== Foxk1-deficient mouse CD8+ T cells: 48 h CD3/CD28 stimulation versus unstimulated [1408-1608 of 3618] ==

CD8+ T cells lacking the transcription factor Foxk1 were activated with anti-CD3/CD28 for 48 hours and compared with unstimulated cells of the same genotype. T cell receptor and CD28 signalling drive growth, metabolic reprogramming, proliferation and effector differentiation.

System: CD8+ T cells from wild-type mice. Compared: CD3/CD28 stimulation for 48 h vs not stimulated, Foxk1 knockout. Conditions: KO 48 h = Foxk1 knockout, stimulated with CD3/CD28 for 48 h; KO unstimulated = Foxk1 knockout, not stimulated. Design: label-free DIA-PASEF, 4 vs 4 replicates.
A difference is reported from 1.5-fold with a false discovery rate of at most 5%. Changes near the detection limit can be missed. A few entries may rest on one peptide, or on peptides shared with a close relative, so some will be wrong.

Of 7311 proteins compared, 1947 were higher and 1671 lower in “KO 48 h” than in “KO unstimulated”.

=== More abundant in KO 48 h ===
gene,name,fold,same direction in
Retreg1,Reticulophagy regulator 1,2.5-fold,4/4
Nbr1,Next to BRCA1 gene 1 protein,2.5-fold,4/4
Naa25,"N-alpha-acetyltransferase 25, NatB auxiliary subunit",2.5-fold,4/4
Fzr1,Fizzy and cell division cycle 20 related 1,2.5-fold,4/4
Scap,Sterol regulatory element-binding protein cleavage-activating protein,2.5-fold,4/4
Eif2b1,Translation initiation factor eIF2B subunit alpha,2.5-fold,4/4
Mcm5,DNA replication licensing factor MCM5,2.5-fold,4/4
Nolc1,Nucleolar and coiled-body phosphoprotein 1,2.5-fold,4/4
Trmt2a,tRNA (uracil-5-)-methyltransferase homolog A,2.5-fold,4/4
Tspan13,Tetraspanin-13,2.5-fold,4/4
Dusp12,Dual specificity protein phosphatase 12,2.5-fold,4/4
Naa10,N-alpha-acetyltransferase 10,2.5-fold,4/4
Uap1,UDP-N-acetylhexosamine pyrophosphorylase,2.5-fold,4/4
Metap1,Methionine aminopeptidase 1,2.5-fold,4/4
Fxr1,RNA-binding protein FXR1,2.5-fold,4/4
Ncln,BOS complex subunit NCLN,2.5-fold,4/4
Fmr1,Fragile X messenger ribonucleoprotein 1,2.5-fold,4/4
G3bp2,Ras GTPase-activating protein-binding protein 2,2.5-fold,4/4
Zmym1,"Zinc finger, MYM domain containing 1",2.5-fold,4/4
Larp4b,La-related protein 4B,2.5-fold,4/4
Hax1,HCLS1-associated protein X-1,2.5-fold,4/4
Znhit2,Zinc finger HIT domain-containing protein 2,2.5-fold,4/4
Yipf1,Protein YIPF1,2.5-fold,4/4
Poldip2,Polymerase delta-interacting protein 2,2.5-fold,4/4
Larp1,La-related protein 1,2.5-fold,4/4
Nxn,Nucleoredoxin,2.5-fold,4/4
Slc23a2,Solute carrier family 23 member 2,2.5-fold,4/4
Pex13,Peroxisomal membrane protein PEX13,2.5-fold,4/4
Irgm2,Immunity-related GTPase family M protein 2,2.5-fold,4/4
Map1lc3b,Microtubule-associated protein 1 light chain 3 beta,2.5-fold,4/4
Cldnd1,Claudin domain-containing protein 1,2.5-fold,4/4
Prf1,Perforin-1,2.5-fold,4/4
Tuba1b,Tubulin alpha-1B chain,2.5-fold,4/4
Apobec3,DNA dC->dU-editing enzyme APOBEC-3,2.5-fold,4/4
Esrra,"Estrogen related receptor, alpha",2.5-fold,4/4
Gfm1,"Elongation factor G, mitochondrial",2.5-fold,4/4
Entpd6,Ectonucleoside triphosphate diphosphohydrolase 6,2.5-fold,4/4
Mrpl33,Large ribosomal subunit protein bL33m,2.5-fold,4/4
Tubb3,Tubulin beta-3 chain,2.4-fold,4/4
Dcun1d5,DCN1-like protein 5,2.4-fold,4/4
Ankrd17,Ankyrin repeat domain-containing protein 17,2.4-fold,4/4
Ddx27,Probable ATP-dependent RNA helicase DDX27,2.4-fold,4/4
Srpra,Signal recognition particle receptor subunit alpha,2.4-fold,4/4
Ddx49,Probable ATP-dependent RNA helicase DDX49,2.4-fold,4/4
Pdcd2l,Programmed cell death protein 2-like,2.4-fold,4/4
Gnl2,Nucleolar GTP-binding protein 2,2.4-fold,4/4
Lsg1,Large subunit GTPase 1 homolog,2.4-fold,4/4
Nop2,NOP2 nucleolar protein,2.4-fold,4/4
Mrpl40,Large ribosomal subunit protein mL40,2.4-fold,4/4
Specc1l,Cytospin-A,2.4-fold,4/4
Q9D2X8,Uncharacterized protein C8orf76 homolog,2.4-fold,4/4
Ptpmt1,Phosphatidylglycerophosphatase and protein-tyrosine phosphatase 1,2.4-fold,4/4
Ltv1,Protein LTV1 homolog,2.4-fold,4/4
Niban1,Protein Niban 1,2.4-fold,4/4
Snupn,Snurportin-1,2.4-fold,4/4
Cd226,CD226 antigen,2.4-fold,4/4
Ctnna1,Catenin alpha-1,2.4-fold,4/4
Nsdhl,"Sterol-4-alpha-carboxylate 3-dehydrogenase, decarboxylating",2.4-fold,4/4
Paics,Bifunctional phosphoribosylaminoimidazole carboxylase/phosphoribosylaminoimidazole succinocarboxamide synthetase,2.4-fold,4/4
Vma12,Vacuolar ATPase assembly protein VMA12,2.4-fold,4/4
Tarbp2,RISC-loading complex subunit TARBP2,2.4-fold,4/4
Ttc3,E3 ubiquitin-protein ligase TTC3,2.4-fold,4/4
Herc1,HECT and RLD domain containing E3 ubiquitin protein ligase family member 1,2.4-fold,4/4
Nars1,"Asparagine--tRNA ligase, cytoplasmic",2.4-fold,4/4
Tgoln1,Trans-Golgi network integral membrane protein 1,2.4-fold,4/4
Aamp,Angio-associated migratory protein,2.4-fold,4/4
Otud7b,OTU domain-containing protein 7B,2.4-fold,4/4
Mul1,Mitochondrial ubiquitin ligase activator of NFKB 1,2.4-fold,4/4
Acly,ATP-citrate synthase,2.4-fold,4/4
Naa20,N-alpha-acetyltransferase 20,2.4-fold,4/4
Slco3a1,Solute carrier organic anion transporter family member 3A1,2.4-fold,4/4
Tbc1d25,TBC1 domain family member 25,2.4-fold,4/4
Marchf7,E3 ubiquitin-protein ligase MARCHF7,2.4-fold,4/4
Dhodh,"Dihydroorotate dehydrogenase (quinone), mitochondrial",2.4-fold,4/4
Armc6,Armadillo repeat-containing protein 6,2.4-fold,4/4
Baiap2,BAR/IMD domain-containing adapter protein 2,2.4-fold,4/4
Gtf2e1,General transcription factor IIE subunit 1,2.4-fold,4/4
Bend3,BEN domain-containing protein 3,2.4-fold,4/4
Slc25a25,Mitochondrial adenyl nucleotide antiporter SLC25A25,2.4-fold,4/4
Mrpl22,Large ribosomal subunit protein uL22m,2.4-fold,4/4
Patj,InaD-like protein,2.4-fold,4/4
Mafg,Transcription factor MafG,2.4-fold,4/4
Pcgf6,Polycomb group RING finger protein 6,2.4-fold,4/4
Qars,Glutaminyl-tRNA synthetase,2.4-fold,4/4
Sqstm1,Sequestosome-1,2.4-fold,4/4
Eomes,Eomesodermin homolog,2.4-fold,4/4
Pold1,DNA polymerase delta catalytic subunit,2.4-fold,4/4
Sdad1,Protein SDA1 homolog,2.4-fold,4/4
Ggnbp2,Gametogenetin-binding protein 2,2.4-fold,4/4
Yme1l1,ATP-dependent zinc metalloprotease YME1L1,2.4-fold,4/4
Otud6b,Deubiquitinase OTUD6B,2.4-fold,4/4
Mrpl44,Large ribosomal subunit protein mL44,2.3-fold,4/4
Dgkd,Diacylglycerol kinase delta,2.3-fold,4/4
Gnaq,Guanine nucleotide-binding protein G(q) subunit alpha,2.3-fold,4/4
Plagl2,PLAGL2,2.3-fold,4/4
Zdhhc21,Palmitoyltransferase ZDHHC21,2.3-fold,4/4
Serpinb9,Leukocyte elastase inhibitor,2.3-fold,4/4
Lrrc40,Leucine-rich repeat-containing protein 40,2.3-fold,4/4
Fem1b,Protein fem-1 homolog B,2.3-fold,4/4
Zfp266,Zinc finger protein 266,2.3-fold,4/4

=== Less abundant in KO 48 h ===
symbol,protein,fold,same direction in
Dnm2,Dynamin-2,2.5-fold,4/4
Rbbp9,Serine hydrolase RBBP9,2.5-fold,4/4
Tgm2,Protein-glutamine gamma-glutamyltransferase 2,2.5-fold,4/4
Bloc1s2,Biogenesis of lysosome-related organelles complex 1 subunit 2,2.5-fold,3/3
Rab29,Ras-related protein Rab,2.5-fold,4/4
Ampd3,AMP deaminase 3,2.5-fold,4/4
Tbc1d8b,TBC1 domain family member 8B,2.5-fold,4/4
Cnp,"2',3'-cyclic-nucleotide 3'-phosphodiesterase",2.5-fold,4/4
Gdi1,Rab GDP dissociation inhibitor alpha,2.5-fold,4/4
Nt5c,"5'(3')-deoxyribonucleotidase, cytosolic type",2.5-fold,4/4
Arrb2,Beta-arrestin-2,2.5-fold,4/4
Iah1,Isoamyl acetate-hydrolyzing esterase 1 homolog,2.5-fold,4/4
Plcb2,"1-phosphatidylinositol 4,5-bisphosphate phosphodiesterase beta-2",2.5-fold,4/4
Ndufb8,"NADH dehydrogenase [ubiquinone] 1 beta subcomplex subunit 8, mitochondrial",2.5-fold,4/4
Snx15,Sorting nexin-15,2.5-fold,2/2
Hopx,Homeodomain-only protein,2.5-fold,3/3
Ctss,Cathepsin S,2.5-fold,4/4
Pygo2,Pygopus 2,2.5-fold,4/4
Plekho2,Pleckstrin homology domain-containing family O member 2,2.5-fold,4/4
Timm8a1,Mitochondrial import inner membrane translocase subunit Tim8 A,2.5-fold,4/4
Ppp3cb,Serine/threonine-protein phosphatase 2B catalytic subunit beta isoform,2.5-fold,4/4
Tcof1,Treacle protein,2.5-fold,4/4
Ppp2r5a,Serine/threonine-protein phosphatase 2A 56 kDa regulatory subunit alpha isoform,2.5-fold,4/4
Q8WUR0,Protein C19orf12 homolog,2.5-fold,4/4
Agap2,"ArfGAP with GTPase domain, ankyrin repeat and PH domain 2",2.5-fold,4/4
Rps6kb2,Ribosomal protein S6 kinase beta-2,2.5-fold,4/4
Tsc22d4,TSC22 domain family protein 4,2.5-fold,4/4
Ikbke,Inhibitor of nuclear factor kappa-B kinase subunit epsilon,2.5-fold,4/4
Rps6ka4,Ribosomal protein S6 kinase alpha-4,2.5-fold,4/4
Mtarc2,Mitochondrial amidoxime reducing component 2,2.5-fold,4/4
Naglu,Alpha-N-acetylglucosaminidase,2.5-fold,4/4
Ogg1,N-glycosylase/DNA lyase,2.5-fold,4/4
Vps37b,Vacuolar protein sorting-associated protein 37B,2.5-fold,4/4
Coro1b,Coronin-1B,2.5-fold,4/4
Tasp1,Threonine aspartase 1,2.5-fold,3/3
Znf740,Zinc finger protein 740,2.5-fold,4/4
Hmgb1,High mobility group protein B1,2.4-fold,4/4
Ing1,Inhibitor of growth protein 1,2.4-fold,3/3
Atxn1l,Ataxin-1-like,2.4-fold,3/3
Inip,SOSS complex subunit C,2.4-fold,4/4
Flna,Filamin-A,2.4-fold,4/4
Mllt6,Myeloid/lymphoid or mixed-lineage leukemia,2.4-fold,4/4
Suclg2,"Succinate--CoA ligase [GDP-forming] subunit beta, mitochondrial",2.4-fold,4/4
Uqcrh,"Cytochrome b-c1 complex subunit 6, mitochondrial",2.4-fold,4/4
Iba57,"Iron-sulfur cluster assembly factor IBA57, mitochondrial",2.4-fold,4/4
Ccar2,Cell cycle and apoptosis regulator protein 2,2.4-fold,4/4
Flot1,Flotillin-1,2.4-fold,4/4
Cdc26,Anaphase-promoting complex subunit CDC26,2.4-fold,4/4
Taldo1,Transaldolase,2.4-fold,4/4
Rprd1b,Regulation of nuclear pre-mRNA domain-containing protein 1B,2.4-fold,4/4
Idh1,Isocitrate dehydrogenase [NADP] cytoplasmic,2.4-fold,4/4
Themis,Protein THEMIS,2.4-fold,4/4
Uqcr10,Cytochrome b-c1 complex subunit 9,2.4-fold,4/4
Ppp1r9b,Neurabin-2,2.4-fold,4/4
Mlycd,"Malonyl-CoA decarboxylase, mitochondrial",2.4-fold,3/3
Vars2,"Valine--tRNA ligase, mitochondrial",2.4-fold,4/4
Sp110,Sp110 nuclear body protein,2.4-fold,4/4
Lemd2,LEM domain-containing protein 2,2.4-fold,4/4
Hivep2,Transcription factor HIVEP2,2.4-fold,4/4
Znf865,Zinc finger protein 865,2.4-fold,4/4
Akap13,A kinase (PRKA) anchor protein 13,2.4-fold,4/4
Ppp6r2,Serine/threonine-protein phosphatase 6 regulatory subunit 2,2.4-fold,3/3
Suds3,Sin3 histone deacetylase corepressor complex component SDS3,2.4-fold,4/4
Trappc2,Trafficking protein particle complex subunit 2,2.4-fold,4/4
Sart3,"Spliceosome associated factor 3, U4/U6 recycling protein",2.4-fold,4/4
Rhog,Rho-related GTP-binding protein RhoG,2.4-fold,4/4
Pgap3,GPI-specific phospholipase A2-like PGAP3,2.4-fold,4/4
Marcks,Myristoylated alanine-rich C-kinase substrate,2.4-fold,4/4
Ndufv3,"NADH dehydrogenase [ubiquinone] flavoprotein 3, mitochondrial",2.4-fold,4/4
Uqcrb,Cytochrome b-c1 complex subunit 7,2.4-fold,4/4
Sfxn2,Sideroflexin-2,2.4-fold,4/4
Numa1,Nuclear mitotic apparatus protein 1,2.4-fold,4/4
Cenpa,Histone H3-like centromeric protein A,2.4-fold,4/4
Arhgap9,ArhGAP9,2.4-fold,4/4
Madd,MAP kinase-activating death domain protein,2.4-fold,4/4
Nr2c2,"Nuclear receptor subfamily 2, group C, member 2",2.4-fold,4/4
Pdlim2,PDZ and LIM domain protein 2,2.4-fold,4/4
Rdh12,Retinol dehydrogenase 12,2.4-fold,4/4
Wls,Protein wntless homolog,2.4-fold,3/3
Cox6b1,Cytochrome c oxidase subunit 6B1,2.4-fold,4/4
Cdkn2aip,CDKN2A-interacting protein,2.4-fold,4/4
Pik3cd,"phosphatidylinositol-4,5-bisphosphate 3-kinase",2.4-fold,4/4
Sorl1,Sortilin-related receptor,2.4-fold,4/4
Ppcs,Phosphopantothenate--cysteine ligase,2.4-fold,4/4
Taf9b,Transcription initiation factor TFIID subunit 9B,2.4-fold,3/3
Gbe1,"1,4-alpha-glucan-branching enzyme",2.4-fold,4/4
Tcf7,"Transcription factor 7, T cell specific",2.4-fold,4/4
Git2,GIT ArfGAP 2,2.4-fold,4/4
Stk10,Serine/threonine-protein kinase 10,2.4-fold,4/4
Pgls,6-phosphogluconolactonase,2.4-fold,4/4
Ndufa4,Cytochrome c oxidase subunit NDUFA4,2.4-fold,4/4
Ist1,IST1 homolog,2.4-fold,4/4
Crlf3,Cytokine receptor-like factor 3,2.4-fold,4/4
Ggps1,Geranylgeranyl pyrophosphate synthase,2.4-fold,4/4
Plec,Plectin,2.4-fold,4/4
Uvssa,UV-stimulated scaffold protein A,2.4-fold,4/4
Fgfr1op2,FGFR1 oncogene partner 2 homolog,2.4-fold,4/4
Mitd1,MIT domain-containing protein 1,2.4-fold,4/4
Camk2g,Calcium/calmodulin-dependent protein kinase type II subunit gamma,2.4-fold,4/4
Prag1,Inactive tyrosine-protein kinase PRAG1,2.4-fold,4/4
Auh,"Methylglutaconyl-CoA hydratase, mitochondrial",2.4-fold,4/4